== Serum metabolites of streptozotocin-treated versus vehicle-treated male mice (Mus musculus) at 7 weeks of age on a high-fat diet ==

In the STAM model, a streptozotocin injection early in life causes insulin deficiency, and a high-fat diet then promotes fatty liver that progresses to steatohepatitis. Here, male mice treated with streptozotocin or vehicle at 15 days of age were both fed a high-fat diet from 4 weeks of age. Serum was sampled at ZT8 at 7 weeks of age.

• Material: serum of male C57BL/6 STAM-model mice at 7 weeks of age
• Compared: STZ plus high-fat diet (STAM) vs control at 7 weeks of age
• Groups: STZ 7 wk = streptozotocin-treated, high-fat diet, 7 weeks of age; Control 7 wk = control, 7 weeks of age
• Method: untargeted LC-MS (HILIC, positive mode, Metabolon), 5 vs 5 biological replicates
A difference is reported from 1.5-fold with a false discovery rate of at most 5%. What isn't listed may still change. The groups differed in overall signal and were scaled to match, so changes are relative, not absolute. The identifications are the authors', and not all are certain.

Of 634 compounds compared, 107 were higher and 78 lower in “STZ 7 wk” than in “Control 7 wk”.

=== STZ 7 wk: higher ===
Molecule	Fold change	Replicates agreeing
3-Hydroxybutyric acid	30-fold	5/5
Gluconic acid	9.6-fold	5/5
DG 16:0_22:6 (tentative)	5.8-fold	5/5
DG 18:0_18:2 (tentative)	5.6-fold	5/5
Cer 18:1;O2/18:0 (tentative)	5.1-fold	5/5
Decadienedioic acid (tentative)	4.6-fold	5/5
MG 22:6	4.5-fold	5/5
2-Methylbutyrylglycine	4.4-fold	5/5
gamma-Tocopherol or beta-Tocopherol	4.3-fold	5/5
CAR 18:1;OH	4.2-fold	5/5
DG 34:3 (tentative)	4.1-fold	5/5
DG 18:1_18:2	4.1-fold	5/5
DG 16:0_18:1 (tentative)	4-fold	5/5
MG 22:6 (tentative)	4-fold	5/5
3-Hydroxyadipic acid	4-fold	5/5
MG 14:0	3.9-fold	5/5
DG 18:2_18:2 (tentative)	3.8-fold	5/5
DG 16:0_18:2 (tentative)	3.7-fold	5/5
Cer 18:1;O2/16:0	3.6-fold	5/5
2-Hydroxybutyric acid or 2-Hydroxyisobutyric acid	3.6-fold	5/5
HexCer 18:1;O2/18:0	3.5-fold	5/5
N-Acetylleucine	3.5-fold	5/5
4-Vinylphenol sulfate	3.4-fold	5/5
2-Hydroxy-3-methylvaleric acid	3.3-fold	5/5
Campesterol	3.3-fold	5/5
CAR 16:0;OH	3.3-fold	5/5
DG 18:1_18:1 (tentative)	3.2-fold	5/5
alpha-Tocopherol	3.1-fold	5/5
2-Aminobutyric acid	3-fold	5/5
CAR 18:0	3-fold	5/5
DG 18:2_18:3 (tentative)	3-fold	5/5
Isovalerylglycine	3-fold	5/5
Cer 18:0;O2/16:0	2.9-fold	5/5
Cer 18:0;O3/16:0	2.9-fold	5/5
FA 16:2	2.9-fold	5/5
DG 16:0_20:4 (tentative)	2.8-fold	5/5
CAR 18:3 (tentative)	2.8-fold	5/5
MG 18:3	2.7-fold	5/5
N-Acetylhomocitrulline	2.7-fold	5/5
Dimethylglycine	2.7-fold	5/5
MG 18:2	2.7-fold	5/5
N-Acetylglycine	2.7-fold	5/5
MG 16:0	2.6-fold	5/5
N-Acetylphenylalanine	2.6-fold	5/5
EPA	2.5-fold	5/5
Sucrose	2.5-fold	5/5
2-Hydroxyisocaproic acid	2.5-fold	5/5
CAR 15:0 (tentative)	2.5-fold	5/5
Sarcosine	2.4-fold	5/5
MG 15:0	2.4-fold	5/5
N-Octanoylglycine	2.4-fold	5/5
Cytosine	2.3-fold	5/5
CAR 18:1	2.3-fold	5/5
CAR 18:2 (tentative)	2.3-fold	5/5
CAR 17:0 (tentative)	2.3-fold	5/5
MG 18:1	2.3-fold	5/5
N-Acetylisoleucine	2.3-fold	5/5
N-Acetylcitrulline	2.2-fold	5/5
SM 36:0;O2 (tentative)	2.2-fold	5/5
CAR 16:1 (tentative)	2.2-fold	5/5
DG 18:2_22:6 (tentative)	2.2-fold	5/5
CAR 16:0	2.2-fold	5/5
CAR 14:0	2.1-fold	5/5
12-HEPE	2.1-fold	5/5
14-HDoHE or 17-HDoHE	2.1-fold	5/5
CAR 4:0;OH	2.1-fold	5/5
CAR 14:1 (tentative)	2.1-fold	5/5
Cer 42:3;O2 (tentative)	2.1-fold	5/5
N-Acetylglutamic acid	2-fold	5/5
FA 20:3	2-fold	5/5
FA 20:2	2-fold	5/5
MG 16:1 (tentative)	2-fold	5/5
FA 17:0	2-fold	5/5
MG 17:1 (tentative)	2-fold	5/5
PE 18:0/18:1	2-fold	5/5
CAR 12:0	2-fold	5/5
N-Acetylhistidine	1.9-fold	5/5
N-Acetylvaline	1.9-fold	5/5
HexCer 18:1;O2/16:0	1.9-fold	5/5
3-Hydroxyisovaleric acid	1.9-fold	5/5
13-HODE or 9-HODE	1.9-fold	5/5
Mevalonolactone	1.9-fold	5/5
Oleic acid or Vaccenic acid	1.9-fold	5/5
DG 18:2_20:4 (tentative)	1.9-fold	5/5
CAR 20:2 (tentative)	1.8-fold	5/5
FA 14:1	1.8-fold	5/5
FA 19:1	1.8-fold	5/5
3-Methylglutaconic acid	1.7-fold	5/5
2-Hydroxyisovaleric acid	1.7-fold	5/5
Sebacic acid	1.7-fold	5/5
CAR 20:3 (tentative)	1.7-fold	5/5
Mannonic acid (tentative)	1.7-fold	5/5
Sphinganine	1.7-fold	5/5
Indolelactic acid	1.7-fold	5/5
PE 18:0/18:2 (tentative)	1.7-fold	5/5
DHA	1.7-fold	5/5
FA 22:3	1.7-fold	5/5
PC 18:2/18:3 (tentative)	1.6-fold	5/5
Cholesterol	1.6-fold	5/5
5-Aminovaleric acid betaine	1.6-fold	5/5
MG 20:3	1.6-fold	5/5
Perfluorooctanesulfonic acid	1.5-fold	5/5
N-Acetylglutamine	1.5-fold	5/5
Stearic acid	1.5-fold	5/5
3,4-Dihydroxybutyric acid	1.5-fold	5/5
PE 16:0/18:2	1.5-fold	5/5
Cer 38:1;O2 (tentative)	1.5-fold	5/5

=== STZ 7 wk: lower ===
Name	Fold change	Replicates agreeing
1,5-Anhydroglucitol	71-fold	5/5
Heme	5.5-fold	5/5
Adenosine	4.3-fold	5/5
Biliverdin	4.2-fold	5/5
2-Aminooctanoic acid	4-fold	5/5
Nicotinamide N-oxide	3.8-fold	5/5
SM 18:1;O2/22:1 or SM 18:2;O2/22:0 or SM 16:1;O2/24:1 (tentative)	3.6-fold	5/5
trans-4-Hydroxyproline	3.6-fold	5/5
Leucylhydroxyproline (tentative)	3.4-fold	5/5
Citronellic acid	3.4-fold	5/5
SM 40:3;O2 (tentative)	3.3-fold	5/5
Xanthosine	3.2-fold	5/5
Hippuric acid	3.2-fold	5/5
SM 18:1;O2/22:0 (tentative)	3.1-fold	5/5
SM 39:1;O2 (tentative)	3.1-fold	5/5
Aspartic acid	3.1-fold	5/5
Succinylcarnitine	3.1-fold	5/5
SM 39:2;O2 (tentative)	3.1-fold	5/5
1-Methylhistamine	3-fold	5/5
Carnitine	3-fold	5/5
Putrescine	3-fold	5/5
5-Methylcytidine	3-fold	5/5
Isoleucylhydroxyproline (tentative)	2.9-fold	5/5
Pro-Hyp-Pro	2.8-fold	5/5
Tartronic acid	2.7-fold	5/5
PC P-16:0/16:0 (tentative)	2.7-fold	5/5
2-Hydroxydecanoic acid	2.7-fold	5/5
5-Hydroxylysine	2.6-fold	5/5
SM 38:2;O2 (tentative)	2.6-fold	5/5
3-Phosphoglyceric acid	2.6-fold	5/5
PC P-16:0/18:2 (tentative)	2.5-fold	5/5
Glycolic acid	2.5-fold	5/5
Guanidoacetic acid	2.5-fold	5/5
7alpha-Hydroxy-3-oxo-4-cholestenoic acid	2.5-fold	5/5
CMP	2.5-fold	5/5
PE P-16:0/18:1 (tentative)	2.4-fold	5/5
4-Hydroxyhippuric acid	2.4-fold	5/5
Uric acid	2.4-fold	5/5
Serotonin	2.4-fold	5/5
3-Methoxytyrosine	2.4-fold	5/5
Phosphoethanolamine	2.2-fold	5/5
N6-Succinyladenosine	2.2-fold	5/5
cis-3,4-Methyleneheptanoylcarnitine	2.2-fold	5/5
Deoxycytidine	2.2-fold	5/5
Oxalic acid	2.2-fold	5/5
PC P-16:0/20:4 (tentative)	2.1-fold	5/5
Oxindolylalanine	2.1-fold	5/5
beta-Alanine	2-fold	5/5
HexCer 18:2;O2/22:0 (tentative)	2-fold	5/5
Kynurenic acid	2-fold	5/5
Lysine	2-fold	5/5
Thioproline	1.9-fold	5/5
Glutamic acid	1.9-fold	5/5
Phosphocholine	1.9-fold	4/5
Cytidine	1.9-fold	5/5
5-Methylthioribose (tentative)	1.9-fold	5/5
5'-Methylthioadenosine	1.9-fold	5/5
Tryptophan	1.9-fold	5/5
Hydroxyasparagine (tentative)	1.9-fold	5/5
Indole-3-carboxylic acid	1.9-fold	5/5
Phosphate	1.8-fold	5/5
Deoxycarnitine	1.8-fold	5/5
Threonic acid	1.8-fold	5/5
Imidazolelactic acid	1.8-fold	5/5
3-Hydroxypropylmercapturic acid	1.8-fold	5/5
Alanine	1.8-fold	5/5
Glycerophosphoglycerol	1.7-fold	5/5
Hypotaurine	1.7-fold	5/5
gamma-Glutamyl-epsilon-lysine	1.7-fold	5/5
N-Acetylglucosaminylasparagine	1.7-fold	5/5
C-Glycosyltryptophan	1.7-fold	5/5
Glutamine	1.7-fold	5/5
Anthranilic acid	1.7-fold	5/5
CAR 3:0;DC	1.7-fold	5/5
N2,N2-Dimethylguanosine	1.7-fold	5/5
Serine	1.7-fold	5/5
Homoarginine	1.7-fold	5/5
Nonanoic acid	1.7-fold	5/5

The ketone body 3-hydroxybutyric acid rises about 30-fold, and 2-hydroxybutyric (or 2-hydroxyisobutyric) acid also increases, as expected in insulin-deficient mice. Many diacylglycerols, monoacylglycerols and ceramides are also higher. 1,5-Anhydroglucitol is strongly reduced, while heme, biliverdin and hydroxyproline-containing collagen fragments are lower in treated mice.